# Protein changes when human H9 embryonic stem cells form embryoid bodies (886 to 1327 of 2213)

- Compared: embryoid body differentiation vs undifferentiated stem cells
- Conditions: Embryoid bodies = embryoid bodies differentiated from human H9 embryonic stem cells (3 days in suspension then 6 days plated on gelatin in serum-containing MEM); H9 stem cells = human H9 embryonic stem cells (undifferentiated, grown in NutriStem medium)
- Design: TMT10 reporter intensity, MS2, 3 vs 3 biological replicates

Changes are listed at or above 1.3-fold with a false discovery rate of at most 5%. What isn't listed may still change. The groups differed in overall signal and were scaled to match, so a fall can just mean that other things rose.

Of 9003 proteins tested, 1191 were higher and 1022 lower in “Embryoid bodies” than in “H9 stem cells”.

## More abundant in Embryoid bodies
symbol	accession	fold	consistent_replicates
PRDM2	Q13029	1.6×	3/3
ARHGAP29	Q52LW3	1.6×	3/3
RGS19	P49795	1.6×	3/3
DYNC2LI1	Q8TCX1	1.6×	3/3
HAL	P42357	1.6×	3/3
NMNAT1	Q9HAN9	1.6×	3/3
HSPG2	P98160	1.6×	3/3
RIPOR1	Q6ZS17	1.6×	3/3
EPM2AIP1	Q7L775	1.6×	3/3
ARID5B	Q14865	1.6×	3/3
PHPT1	Q9NRX4	1.6×	3/3
SYNE2	Q8WXH0	1.6×	3/3
FBN3	Q75N90	1.6×	3/3
CPE	P16870	1.6×	3/3
PURA	Q00577	1.6×	3/3
CAMK1	Q14012	1.6×	3/3
LOXL2	Q9Y4K0	1.6×	3/3
KANK4	Q5T7N3	1.6×	3/3
BCL7C	Q8WUZ0	1.6×	3/3
SPARC	P09486	1.6×	3/3
EIF4A2	Q14240	1.6×	3/3
DYNLL2	Q96FJ2	1.6×	3/3
MMP2	P08253	1.6×	3/3
RPRD1B	Q9NQG5	1.6×	3/3
PKNOX2	Q96KN3	1.6×	3/3
IRS4	O14654	1.6×	3/3
MMRN1	Q13201	1.6×	3/3
ASPH	Q12797	1.6×	3/3
GPRC5C	Q9NQ84	1.6×	3/3
ARSK	Q6UWY0	1.6×	3/3
CXXC5	Q7LFL8	1.6×	3/3
ABR	Q12979	1.6×	3/3
PTGR1	Q14914	1.6×	3/3
LGALS3BP	Q08380	1.6×	3/3
ARPIN	Q7Z6K5	1.6×	3/3
PITPNM1	O00562	1.6×	3/3
SRPX	P78539	1.6×	3/3
CGGBP1	Q9UFW8	1.6×	3/3
LIX1L	Q8IVB5	1.6×	3/3
SLC39A6	Q13433	1.6×	3/3
PACC1	Q9H813	1.6×	3/3
SENP7	Q9BQF6	1.6×	3/3
ENO2	P09104	1.6×	3/3
PRXL2A	Q9BRX8	1.6×	3/3
EFHD2	Q96C19	1.6×	3/3
ARB2A	Q8WUF8	1.6×	3/3
KRT8	P05787	1.6×	3/3
MDK	P21741	1.6×	3/3
PNPLA4	P41247	1.6×	3/3
CAB39L	Q9H9S4	1.6×	3/3
FYTTD1	Q96QD9	1.6×	3/3
TNS3	Q68CZ2	1.6×	3/3
ASAP2	O43150	1.6×	3/3
SERPINB6	P35237	1.6×	3/3
JUNB	P17275	1.6×	3/3
ATP7A	Q04656	1.6×	3/3
HEG1	Q9ULI3	1.6×	3/3
DPY19L1	Q2PZI1	1.6×	3/3
MROH1	Q8NDA8	1.6×	3/3
STS	P08842	1.6×	3/3
EMILIN3	Q9NT22	1.6×	3/3
MANBA	O00462	1.6×	3/3
COL5A2	P05997	1.6×	3/3
KIAA1217	Q5T5P2	1.6×	3/3
AGTRAP	Q6RW13	1.6×	3/3
KRT19	P08727	1.6×	3/3
ALDH2	P05091	1.6×	3/3
ASRGL1	Q7L266	1.6×	3/3
ID4	P47928	1.6×	3/3
TMEM38B	Q9NVV0	1.6×	3/3
MIEN1	Q9BRT3	1.6×	3/3
FLNC	Q14315	1.6×	3/3
PLCE1	Q9P212	1.6×	3/3
LUM	P51884	1.6×	3/3
PKP2	Q99959	1.6×	3/3
PAG1	Q9NWQ8	1.6×	3/3
H6PD	O95479	1.6×	3/3
CTBS	Q01459	1.6×	3/3
TMEM231	Q9H6L2	1.6×	3/3
RCOR3	Q9P2K3	1.6×	3/3
CAST	A0A0C4DGB5	1.6×	3/3
NT5C2	P49902	1.6×	3/3
AEBP1	Q8IUX7	1.6×	3/3
CUEDC1	Q9NWM3	1.6×	3/3
B3GLCT	Q6Y288	1.6×	3/3
TPD52	E5RFR7	1.6×	3/3
HDAC6	Q9UBN7	1.6×	3/3
IFT81	Q8WYA0	1.6×	3/3
SLC5A3	P53794	1.6×	3/3
CPXM1	Q96SM3	1.6×	3/3
HABP4	Q5JVS0	1.6×	3/3
MDM1	Q8TC05	1.6×	3/3
MRTFB	Q9ULH7	1.6×	3/3
PTPRM	P28827	1.6×	3/3
MSRB2	Q9Y3D2	1.6×	3/3
TGFB1I1	O43294	1.6×	3/3
MEST	Q5EB52	1.6×	3/3
HDHD2	Q9H0R4	1.6×	3/3
TRMT10A	Q8TBZ6	1.6×	3/3
CCDC93	Q567U6	1.6×	3/3
ABTB3	A6QL63	1.6×	3/3
CKB	P12277	1.6×	3/3
SMYD3	Q9H7B4	1.6×	3/3
SEPTIN8	Q92599	1.5×	3/3
ATP2B1	P20020	1.5×	3/3
MPDZ	O75970	1.5×	3/3
BTBD8	Q5XKL5	1.5×	3/3
SIRT2	Q8IXJ6	1.5×	3/3
GREB1	Q4ZG55	1.5×	3/3
SCCPDH	Q8NBX0	1.5×	3/3
CRIP1	P50238	1.5×	3/3
ACADS	P16219	1.5×	3/3
ATP2B3	Q16720	1.5×	3/3
RAB32	Q13637	1.5×	3/3
IGF2	P01344	1.5×	3/3
PRKCE	Q02156	1.5×	3/3
ENPP4	Q9Y6X5	1.5×	3/3
PRR14	Q9BWN1	1.5×	3/3
BCORL1	Q5H9F3	1.5×	3/3
EPHX2	P34913	1.5×	3/3
FBLN7	Q53RD9	1.5×	3/3
NIPSNAP1	Q9BPW8	1.5×	3/3
AGPAT3	Q9NRZ7	1.5×	3/3
QPRT	Q15274	1.5×	3/3
TPD52L1	Q16890	1.5×	3/3
ALDH1A2	O94788	1.5×	3/3
RAB29	O14966	1.5×	3/3
IGDCC4	Q8TDY8	1.5×	3/3
AMPH	P49418	1.5×	3/3
CPQ	Q9Y646	1.5×	3/3
BTBD1	Q9H0C5	1.5×	3/3
GLOD4	F6TLX2	1.5×	3/3
CDK6	Q00534	1.5×	3/3
TMEM132C	Q8N3T6	1.5×	3/3
HNMT	P50135	1.5×	3/3
DERA	Q9Y315	1.5×	3/3
SVIL	O95425	1.5×	3/3
PAK3	O75914	1.5×	3/3
CLUAP1	Q96AJ1	1.5×	3/3
PLCD1	P51178	1.5×	3/3
SDSL	Q96GA7	1.5×	3/3
IREB2	P48200	1.5×	3/3
C15orf38-AP3S2	A0A0A6YYH1	1.5×	3/3
RAB2B	Q8WUD1	1.5×	3/3
UTRN	P46939	1.5×	3/3
CD47	Q08722	1.5×	3/3
ANXA2/ANXA2P2	P07355	1.5×	3/3
H1-3	P16402	1.5×	3/3
SHB	Q15464	1.5×	3/3
GNPDA1	P46926	1.5×	3/3
DPY19L4	Q7Z388	1.5×	3/3
DHX32	Q7L7V1	1.5×	3/3
CYBRD1	Q53TN4	1.5×	3/3
MIDEAS	Q6PJG2	1.5×	3/3
WASF3	Q9UPY6	1.5×	3/3
DPCD	Q9BVM2	1.5×	3/3
ALCAM	Q13740	1.5×	3/3
EFCAB7	A8K855	1.5×	3/3
RFTN2	Q52LD8	1.5×	3/3
TGFB1	P01137	1.5×	3/3
TECPR1	Q7Z6L1	1.5×	3/3
SMARCC2	F8VXC8	1.5×	3/3
RCN2	Q14257	1.5×	3/3
CACNA2D2	Q9NY47	1.5×	3/3
ARHGAP10	A1A4S6	1.5×	3/3
OAF	Q86UD1	1.5×	3/3
AK3	Q9UIJ7	1.5×	3/3
AP1AR	Q63HQ0	1.5×	3/3
HTRA3	P83110	1.5×	3/3
TCTN2	Q96GX1	1.5×	3/3
IFT140	Q96RY7	1.5×	3/3
LZIC	Q8WZA0	1.5×	3/3
MAP1LC3A	Q9H492	1.5×	3/3
MECP2	P51608	1.5×	3/3
SUGP2	Q8IX01	1.5×	3/3
PARVA	Q9NVD7	1.5×	3/3
COL9A2	Q14055	1.5×	3/3
AKT1	P31749	1.5×	3/3
ZBTB38	Q8NAP3	1.5×	3/3
CLN5	O75503	1.5×	3/3
RBBP9	O75884	1.5×	3/3
HDGFL3	Q9Y3E1	1.5×	3/3
ZNF740	Q8NDX6	1.5×	3/3
SIAE	Q9HAT2	1.5×	3/3
HMGN2	P05204	1.5×	3/3
SOS1	Q07889	1.5×	3/3
ACSF2	Q96CM8	1.5×	3/3
PPA2	Q9H2U2	1.5×	3/3
HIF1A	Q16665	1.5×	3/3
TEAD1	P28347	1.5×	3/3
HMGN4	O00479	1.5×	3/3
CCKBR	P32239	1.5×	3/3
STX7	O15400	1.5×	3/3
EPB41L1	Q9H4G0	1.5×	3/3
NEDD1	Q8NHV4	1.5×	3/3
MAML2	Q8IZL2	1.5×	3/3
SLC25A24	Q6NUK1	1.5×	3/3
IRS2	Q9Y4H2	1.5×	3/3
MAP2K6	P52564	1.5×	3/3
OSBPL6	Q9BZF3	1.5×	3/3
HACE1	Q8IYU2	1.5×	3/3
ACTR1B	P42025	1.5×	3/3
ATP6V1G2	O95670	1.5×	3/3
UNK	Q9C0B0	1.5×	3/3
FSBP	O95073	1.5×	3/3
FTO	Q9C0B1	1.5×	3/3
AMOT	Q4VCS5	1.5×	3/3
DUSP23	Q9BVJ7	1.5×	3/3
ZSCAN18	Q8TBC5	1.5×	3/3
AGPAT4	Q9NRZ5	1.5×	3/3
FAT1	Q14517	1.5×	3/3
TTC28	Q96AY4	1.5×	3/3
SLC2A3/SLC2A14	P11169	1.5×	3/3
LCP1	P13796	1.5×	3/3
CYB5R1	Q9UHQ9	1.5×	3/3
DPY19L3	Q6ZPD9	1.5×	3/3
LGALS8	O00214	1.5×	3/3
TYMP	P19971	1.5×	3/3
CDK5	Q00535	1.5×	3/3
DKK1	O94907	1.5×	3/3
PRDX2	P32119	1.5×	3/3

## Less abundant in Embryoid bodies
gene_name	protein_id	fold	consistent_replicates
CACHD1	Q5VU97	1.5×	3/3
TRABD	Q9H4I3	1.5×	3/3
PMM1	Q92871	1.5×	3/3
PDZRN3	Q9UPQ7	1.5×	3/3
RIF1	Q5UIP0	1.5×	3/3
GFPT1	Q06210	1.5×	3/3
FBXW11	Q9UKB1	1.5×	3/3
SKA3	Q8IX90	1.5×	3/3
HACL1	Q9UJ83	1.5×	3/3
PALS2	Q9NZW5	1.5×	3/3
C11orf98	E9PRG8	1.5×	3/3
TDRP	Q86YL5	1.5×	3/3
DDX11L8	A8MPP1	1.5×	3/3
NAA40	Q86UY6	1.5×	3/3
ERCC6L	Q2NKX8	1.5×	3/3
WDR44	Q5JSH3	1.5×	3/3
TMEM131L	A2VDJ0	1.5×	3/3
G3BP2	Q9UN86	1.5×	3/3
EDRF1	Q3B7T1	1.5×	3/3
MRM1	Q6IN84	1.5×	3/3
TSR1	Q2NL82	1.5×	3/3
YAE1	Q9NRH1	1.5×	3/3
RPUSD4	Q96CM3	1.5×	3/3
CDCA2	Q69YH5	1.5×	3/3
STIL	Q15468	1.5×	3/3
NOP16	Q9Y3C1	1.5×	3/3
SLC27A2	O14975	1.5×	3/3
PPAN	Q9NQ55	1.5×	3/3
HSPA9	P38646	1.5×	3/3
ARMC6	Q6NXE6	1.5×	3/3
HECW2	Q9P2P5	1.5×	3/3
NIFK	Q9BYG3	1.5×	3/3
MYBBP1A	Q9BQG0	1.5×	3/3
USP37	Q86T82	1.5×	3/3
OMA1	Q96E52	1.5×	3/3
LZTS3	O60299	1.5×	3/3
CCNA2	P20248	1.5×	3/3
RDH11	Q8TC12	1.4×	3/3
TTF1	Q15361	1.4×	3/3
SLX9	Q9NSI2	1.4×	3/3
EIF1AD	Q8N9N8	1.4×	3/3
BUD23	O43709	1.4×	3/3
SHFL	Q9NUL5	1.4×	3/3
IFRD2	Q12894	1.4×	3/3
GPRC5B	Q9NZH0	1.4×	3/3
MAD2L2	Q9UI95	1.4×	3/3
TIMM44	O43615	1.4×	3/3
DNM3	Q9UQ16	1.4×	3/3
GPC4	O75487	1.4×	3/3
SKP2	Q13309	1.4×	3/3
TRIM22	Q8IYM9	1.4×	3/3
TACC2	O95359	1.4×	3/3
ESPL1	Q14674	1.4×	3/3
NOM1	Q5C9Z4	1.4×	3/3
PHC1	P78364	1.4×	3/3
KIF2C	Q99661	1.4×	3/3
SMIM26	A0A096LP01	1.4×	3/3
TMEM223	A0PJW6	1.4×	3/3
PDP2	Q9P2J9	1.4×	3/3
TYRO3	Q06418	1.4×	3/3
CASP8	Q14790	1.4×	3/3
ARMCX1	Q9P291	1.4×	3/3
SLC19A1	P41440	1.4×	3/3
DNAJB6	O75190	1.4×	3/3
TMEM165	Q9HC07	1.4×	3/3
RIOK1	Q9BRS2	1.4×	3/3
ACACA	Q13085	1.4×	3/3
METAP2	P50579	1.4×	3/3
NOLC1	Q14978	1.4×	3/3
IDI1	Q13907	1.4×	3/3
TRIM24	O15164	1.4×	3/3
JMJD1C	Q15652	1.4×	3/3
HOOK1	Q9UJC3	1.4×	3/3
MFF	Q9GZY8	1.4×	3/3
USO1	O60763	1.4×	3/3
YTHDF2	Q9Y5A9	1.4×	3/3
SLC7A3	Q8WY07	1.4×	3/3
NOCT	Q9UK39	1.4×	3/3
RSL1D1	O76021	1.4×	3/3
PITPNM2	Q9BZ72	1.4×	3/3
PROM1	O43490	1.4×	3/3
AK4	P27144	1.4×	3/3
RRP1	P56182	1.4×	3/3
UBE2C	O00762	1.4×	3/3
WDR43	Q15061	1.4×	3/3
EIF4G1	E7EUU4	1.4×	3/3
EIF2AK2	P19525	1.4×	3/3
TMEM87A	Q8NBN3	1.4×	3/3
CENPE	Q02224	1.4×	3/3
PDZD4	Q76G19	1.4×	3/3
PRKCB	P05771	1.4×	3/3
SLC25A5	P05141	1.4×	3/3
IQSEC2	Q5JU85	1.4×	3/3
YBX1	P67809	1.4×	3/3
KLHDC7A	Q5VTJ3	1.4×	3/3
IRF3	Q14653	1.4×	3/3
PLS3	P13797	1.4×	3/3
TGOLN2	O43493	1.4×	3/3
HSPA8	P11142	1.4×	3/3
MSMO1	Q15800	1.4×	3/3
PES1	O00541	1.4×	3/3
TIMM23/TIMM23B	O14925	1.4×	3/3
LCA5	Q86VQ0	1.4×	3/3
GRHL2	Q6ISB3	1.4×	3/3
C1GALT1C1	Q96EU7	1.4×	3/3
WDR83	Q9BRX9	1.4×	3/3
PUS3	Q9BZE2	1.4×	3/3
BAHD1	Q8TBE0	1.4×	3/3
OSBPL10	Q9BXB5	1.4×	3/3
PLEKHJ1	Q9NW61	1.4×	3/3
JPH1	Q9HDC5	1.4×	3/3
WDR75	Q8IWA0	1.4×	3/3
RPL11	P62913	1.4×	3/3
ARHGEF19	Q8IW93	1.4×	3/3
WDR46	O15213	1.4×	3/3
MAZ	P56270	1.4×	3/3
USP33	Q8TEY7	1.4×	3/3
CD40	P25942	1.4×	3/3
ITPRIP	Q8IWB1	1.4×	3/3
BYSL	Q13895	1.4×	3/3
RRBP1	Q9P2E9	1.4×	3/3
KIF1A	Q12756	1.4×	3/3
COX15	Q7KZN9	1.4×	3/3
SLC44A1	Q8WWI5	1.4×	3/3
SH3GL3	Q99963	1.4×	3/3
RPS9	P46781	1.4×	3/3
ST6GAL1	P15907	1.4×	3/3
METTL8	Q9H825	1.4×	3/3
QRSL1	Q9H0R6	1.4×	3/3
RPL15	P61313	1.4×	3/3
USP9X	Q93008	1.4×	3/3
RAD54B	Q9Y620	1.4×	3/3
EHD4	Q9H223	1.4×	3/3
VRK2	Q86Y07	1.4×	3/3
CDKL5	O76039	1.4×	3/3
LPCAT3	Q6P1A2	1.4×	3/3
C1orf122	Q6ZSJ8	1.4×	3/3
DNMT3A	Q9Y6K1	1.4×	3/3
PNO1	Q9NRX1	1.4×	3/3
ZNF593	O00488	1.4×	3/3
FTSJ3	Q8IY81	1.4×	3/3
DDX52	Q9Y2R4	1.4×	3/3
FAM3C	Q92520	1.4×	3/3
DNAJB12	Q9NXW2	1.4×	3/3
ZNRF1	Q8ND25	1.4×	3/3
POU3F1	Q03052	1.4×	3/3
EIF2S3/EIF2S3B	P41091	1.4×	3/3
SELENOW	P63302	1.4×	3/3
NOL7	Q9UMY1	1.4×	3/3
PMM2	O15305	1.4×	3/3
IRF6	O14896	1.4×	3/3
SEC23B	Q15437	1.4×	3/3
LSR	Q86X29	1.4×	3/3
USP32	Q8NFA0	1.4×	3/3
PALD1	Q9ULE6	1.4×	3/3
ZNF66	Q6ZN08	1.4×	3/3
MVD	P53602	1.4×	3/3
RIMS4	Q9H426	1.4×	3/3
NQO2	P16083	1.4×	3/3
OGFOD1	Q8N543	1.4×	3/3
MORF4L1	Q9UBU8	1.4×	3/3
ARFGEF3	Q5TH69	1.4×	3/3
DNAJA1	P31689	1.4×	3/3
DESI1	Q6ICB0	1.4×	3/3
PHLDA1	Q8WV24	1.4×	3/3
ABHD4	Q8TB40	1.4×	3/3
NOMO1	Q15155	1.4×	3/3
DDX5	P17844	1.4×	3/3
TCEANC2	Q96MN5	1.4×	3/3
MMADHC	Q9H3L0	1.4×	3/3
FAU	P62861	1.4×	3/3
HEATR1	Q9H583	1.4×	3/3
PICK1	Q9NRD5	1.4×	3/3
DPH2	Q9BQC3	1.4×	3/3
TLE1	Q04724	1.4×	3/3
CD320	Q9NPF0	1.4×	3/3
DDX27	Q96GQ7	1.4×	3/3
PKMYT1	Q99640	1.4×	3/3
ERAL1	O75616	1.4×	3/3
RPL7L1	Q6DKI1	1.4×	3/3
MIEF2	Q96C03	1.4×	3/3
MELK	Q14680	1.4×	3/3
BCOR	Q6W2J9	1.4×	3/3
LEMD3	Q9Y2U8	1.4×	3/3
NLN	Q9BYT8	1.4×	3/3
VSNL1	P62760	1.4×	3/3
UTP15	Q8TED0	1.4×	3/3
C4orf50	Q6ZRC1	1.4×	3/3
APOBEC3C	Q9NRW3	1.4×	3/3
NIPA2	Q8N8Q9	1.4×	3/3
UTP6	Q9NYH9	1.4×	3/3
PTTG1/PTTG2	O95997	1.4×	3/3
HAX1	O00165	1.4×	3/3
NOL11	Q9H8H0	1.4×	3/3
RPS13	P62277	1.4×	3/3
NOC2L	Q9Y3T9	1.4×	3/3
KIF23	Q02241	1.4×	3/3
ECT2	Q9H8V3	1.4×	3/3
PEX13	Q92968	1.4×	3/3
FKTN	O75072	1.4×	3/3
ORC6	Q9Y5N6	1.4×	3/3
NR3C1	P04150	1.4×	3/3
GTF2A2	P52657	1.4×	3/3
MRM3	Q9HC36	1.4×	3/3
YME1L1	Q96TA2	1.4×	3/3
MRPS23	Q9Y3D9	1.4×	3/3
ETF1	P62495	1.4×	3/3
RPLP1	P05386	1.4×	3/3
PITPNC1	Q9UKF7	1.4×	3/3
ZBTB3	Q9H5J0	1.4×	3/3
ECPAS	Q5VYK3	1.4×	3/3
CCZ1/CCZ1B	P86791	1.4×	3/3
GATC	O43716	1.4×	3/3
NECTIN3	Q9NQS3	1.4×	3/3
ARHGAP19	Q14CB8	1.4×	3/3
KLHL25	Q9H0H3	1.4×	3/3
ARHGEF39	Q8N4T4	1.4×	3/3
ZGRF1	Q86YA3	1.4×	3/3
TIMMDC1	Q9NPL8	1.4×	3/3
HLA-A	P04439	1.4×	3/3
AIMP2	Q13155	1.4×	3/3